Mus musculus Mknk2 – MAP kinase-interacting serine/threonine-protein kinase 2 [Q8CDB0]

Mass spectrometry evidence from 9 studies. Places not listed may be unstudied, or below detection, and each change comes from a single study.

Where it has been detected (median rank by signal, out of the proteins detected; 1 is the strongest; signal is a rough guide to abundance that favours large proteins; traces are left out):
* B cells — no. 3800 of 7500 (1 study)
* cytotoxic T cells — no. 3800 of 6600 (1 study)

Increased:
* anti-CD40 (40 h) vs naive [B cells purified from lymph nodes of adult C57BL/6 mice]: 9.1-fold (n=3)
* anti-CD40 + IL-4 (40 h) vs naive [B cells purified from lymph nodes of adult C57BL/6 mice]: 10-fold (n=3)
* anti-IgM + anti-CD40 (40 h) vs naive [B cells purified from lymph nodes of adult C57BL/6 mice]: 7.3-fold (n=3)
* anti-IgM + anti-CD40 + IL-4 (40 h) vs naive [B cells purified from lymph nodes of adult C57BL/6 mice]: 3.8-fold (n=3)
* anti-IgM + IL-4 (40 h) vs naive [B cells purified from lymph nodes of adult C57BL/6 mice]: 8.1-fold (n=3)
* Coasy ASO vs control ASO, both on CDAHFD [liver of mice]: 1.6-fold (n=6)

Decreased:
* LPS (24 h) vs untreated, in wild type cells [immortalized adult-derived mouse microglial (IMG) cells]: 2.1-fold (n=3)
* LPS (24 h) vs untreated, in Kdm5b knockout cells [immortalized adult-derived mouse microglial (IMG) cells]: 1.6-fold (n=3)
* zygotene vs leptotene spermatocytes [sorted male germ cells from mouse testis]: quantified only in Leptotene (n=3)

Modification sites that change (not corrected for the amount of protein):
* S220 phosphorylation (Q8CDB0): BCNU and auranofin (2 h) vs untreated, both stimulated with insulin [3T3-L1 adipocytes differentiated in culture from fibroblasts]: 2.1-fold higher (n=4)
* S220 phosphorylation (Q8CDB0): insulin (100 nM, 10 min) vs no insulin, in control cells [mouse 3T3-L1 adipocytes differentiated in culture]: 5.7-fold higher (n=6)
* S220 phosphorylation (Q8CDB0): insulin (100 nM, 10 min) vs no insulin, in MPQ-treated cells [mouse 3T3-L1 adipocytes differentiated in culture]: 3.7-fold higher (n=4)
* S220 phosphorylation (Q8CDB0): insulin (100 nM, 10 min) vs no insulin, in antimycin A-treated cells [mouse 3T3-L1 adipocytes differentiated in culture]: 2.6-fold higher (n=4)
* S220 phosphorylation (Q8CDB0): chronic insulin vs untreated, both insulin-stimulated [mouse 3T3-L1 adipocytes differentiated in culture]: 2-fold lower (n=4); this study has 2 more such comparisons
* S231 phosphorylation (Q8CDB0): insulin (100 nM, 10 min) vs no insulin, in control cells [mouse 3T3-L1 adipocytes differentiated in culture]: quantified only in control insulin (n=6)
* S231 phosphorylation (Q8CDB0): insulin (100 nM, 10 min) vs no insulin, in MPQ-treated cells [mouse 3T3-L1 adipocytes differentiated in culture]: quantified only in MPQ insulin (n=4)
* S431 phosphorylation (Q8CDB0): insulin stimulation vs no insulin, both untreated [3T3-L1 adipocytes differentiated in culture from fibroblasts]: 1.6-fold higher (n=4)
* S431 phosphorylation (Q8CDB0): TNF vs untreated, both unstimulated [mouse 3T3-L1 adipocytes differentiated in culture]: 3.4-fold lower (n=4)
* S431 phosphorylation (Q8CDB0): 4OHT induction of cRAF-ErT2 (2 h) vs non-induced, both with DMSO [Erk1-knockout, Erk2-null mouse embryonic stem cells expressing analogue-sensitive Erk2 Q103A and inducible cRAF-ErT2]: 1.7-fold lower (n=3)
* S446 phosphorylation (Q8CDB0): insulin (100 nM, 10 min) vs no insulin, in control cells [mouse 3T3-L1 adipocytes differentiated in culture]: 1.8-fold higher (n=6)
* S446 phosphorylation (Q8CDB0): insulin (100 nM, 10 min) vs no insulin, in MPQ-treated cells [mouse 3T3-L1 adipocytes differentiated in culture]: 2.6-fold higher (n=4)
* S446 phosphorylation (Q8CDB0): insulin (100 nM, 10 min) vs no insulin, in antimycin A-treated cells [mouse 3T3-L1 adipocytes differentiated in culture]: 2.4-fold higher (n=4)
* S446 phosphorylation (Q8CDB0): chronic insulin vs untreated, both insulin-stimulated [mouse 3T3-L1 adipocytes differentiated in culture]: 1.8-fold lower (n=4)
* S446 phosphorylation (Q8CDB0): TNF vs untreated, both insulin-stimulated [mouse 3T3-L1 adipocytes differentiated in culture]: 1.8-fold lower (n=4)
* S74 phosphorylation (Q8CDB0): insulin stimulation vs no insulin, both untreated [3T3-L1 adipocytes differentiated in culture from fibroblasts]: 6.7-fold higher (n=4)
* S74 phosphorylation (Q8CDB0): insulin (100 nM, 10 min) vs no insulin, in control cells [mouse 3T3-L1 adipocytes differentiated in culture]: 4.1-fold higher (n=6)
* S74 phosphorylation (Q8CDB0): insulin (100 nM, 10 min) vs no insulin, in chronic insulin-treated cells [mouse 3T3-L1 adipocytes differentiated in culture]: 4.4-fold higher (n=4)
* S74 phosphorylation (Q8CDB0): insulin (100 nM, 10 min) vs no insulin, in dexamethasone-treated cells [mouse 3T3-L1 adipocytes differentiated in culture]: 3.8-fold higher (n=4)
* S74 phosphorylation (Q8CDB0): insulin (100 nM, 10 min) vs no insulin, in TNF-treated cells [mouse 3T3-L1 adipocytes differentiated in culture]: 5.2-fold higher (n=4); this study has 4 more such comparisons